== NCU09223 – Protein disulfide-isomerase, Neurospora crassa ==

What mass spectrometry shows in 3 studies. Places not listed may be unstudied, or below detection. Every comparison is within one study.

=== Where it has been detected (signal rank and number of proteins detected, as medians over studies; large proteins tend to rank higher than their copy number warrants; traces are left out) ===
- conidia [#50 of 3600 (1 study)]
- mycelium [#160 of 3600 (1 study)]
- cultured cells [#160 of 3200 (2 studies, 160 to 170)]